Title: Streptomyces coelicolor bfr – Bacterioferritin

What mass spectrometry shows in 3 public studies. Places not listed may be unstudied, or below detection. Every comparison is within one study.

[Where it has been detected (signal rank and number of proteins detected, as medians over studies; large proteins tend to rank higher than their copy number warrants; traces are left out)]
• cultured cells | no. 990 of 2000 (3 studies, 290 to 1200)

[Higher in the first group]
• mycelium of Streptomyces coelicolor M145 from batch fermentations; 41 h vs 29 h after inoculation (after vs before phosphate depletion): 3.5x (n=3)
• mycelium of Streptomyces coelicolor M1152 from batch fermentations; 65 h vs 33 h after inoculation (after vs before phosphate depletion): 3.8x (n=3)
• Streptomyces coelicolor colonies grown on SFM agar; strain 2H1A vs wild type: 2.2x (n=3)

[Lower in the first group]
• mycelium of Streptomyces coelicolor M1152 from batch fermentations vs mycelium of Streptomyces coelicolor M145 from batch fermentations; M1152 vs M145 at 33 h after inoculation: 4.3x (n=3)
• Streptomyces coelicolor colonies grown on SFM agar; strain 2H1I vs wild type: 8.2x (n=3)